## Nucleobase-ascorbate transporter 6 (NAT6), Arabidopsis thaliana

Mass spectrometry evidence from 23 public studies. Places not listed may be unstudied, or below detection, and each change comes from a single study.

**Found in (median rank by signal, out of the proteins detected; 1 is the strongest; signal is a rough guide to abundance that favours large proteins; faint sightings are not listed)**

• seed; #1600 of 7800 (1 study)
• rosette; #1800 of 4600 (2 studies, 1700 to 1800)
• shoot; #2400 of 6000 (3 studies, 1900 to 2500)
• root; #2500 of 6600 (5 studies, 1700 to 4000)
• leaf; #1800 of 3100 (3 studies, 1100 to 2100)
• seedling; #2100 of 4100 (4 studies, 1300 to 2800)
• whole plant; #2900 of 4500 (4 studies, 2100 to 5200)

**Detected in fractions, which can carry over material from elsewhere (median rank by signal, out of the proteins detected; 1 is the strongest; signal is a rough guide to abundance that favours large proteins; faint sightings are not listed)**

• cultured cells, clathrin-coated vesicles; #450 of 3400 (1 study)
• leaf, cell wall; #380 of 2300 (1 study)
• root, plasma membrane; #910 of 4800 (1 study)

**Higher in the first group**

• imbibed (48 h) vs after-ripened seeds, monosomal fraction, in seeds of Arabidopsis thaliana accession Cvi-0: 3.8x (n=3)
• snap33-1 mutant vs wild type, in 12-day-old Arabidopsis thaliana seedlings: 2.2x (n=3)

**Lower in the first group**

• pNHP2 line vs wild type, in leaves of 28-day-old Arabidopsis thaliana plants: 2.8x (n=3)
• var1-1 mutant vs wild type, under cold stress at 12 °C, in whole Arabidopsis thaliana plants: 1.7x (n=3)